**N-acyl-aliphatic-L-amino acid amidohydrolase (ACY1), Equus caballus**

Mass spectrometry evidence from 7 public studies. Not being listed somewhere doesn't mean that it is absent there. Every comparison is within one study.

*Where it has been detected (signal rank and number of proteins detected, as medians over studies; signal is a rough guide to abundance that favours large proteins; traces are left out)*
  left atrium [no. 440 of 3100 (3 studies, 360 to 830)]
  endometrium [no. 380 of 2000 (1 study)]
  right atrium [no. 560 of 3900 (2 studies, 360 to 750)]
  left ventricle [no. 740 of 3600 (2 studies, 430 to 1100)]
  right ventricle [no. 860 of 4600 (1 study)]
  myofibroblasts [no. 890 of 3200 (1 study)]
  articular cartilage [no. 880 of 3000 (1 study)]
  common digital extensor tendon [no. 1200 of 3800 (1 study)]
  deep digital flexor tendon [no. 1300 of 3900 (1 study)]
  superficial digital flexor tendon [no. 1400 of 4600 (1 study)]